## Foxred2 (FAD-dependent oxidoreductase domain containing 2) in Rattus norvegicus [A0ABK0LPK0]

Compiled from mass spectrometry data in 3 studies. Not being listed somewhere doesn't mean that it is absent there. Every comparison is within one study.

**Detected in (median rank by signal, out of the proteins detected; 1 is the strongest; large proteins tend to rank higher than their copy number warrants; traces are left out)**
* R28 cells [rank 2200 of 4200 (1 study)]
* INS-1E cells [rank 4600 of 10000 (1 study)]

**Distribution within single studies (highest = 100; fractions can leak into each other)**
* fractions of INS-1E cells: membranes 100, whole 52, nucleus 32

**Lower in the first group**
* rat INS-1E insulinoma cells | thapsigargin 200 nM (4 h) vs untreated | 2.4x (n=2)
* rat INS-1E insulinoma cells | thapsigargin 200 nM (16 h) vs untreated | 3.7x (n=2)
* rat INS-1E insulinoma cells | thapsigargin 200 nM (24 h) vs untreated | 3.4x (n=2)

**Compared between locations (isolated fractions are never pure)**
* Rattus norvegicus INS-1E cells | membrane fraction vs total lysate | 1.6x higher (n=3)
* Rattus norvegicus INS-1E cells | nucleus vs total lysate | 1.7x lower (n=3)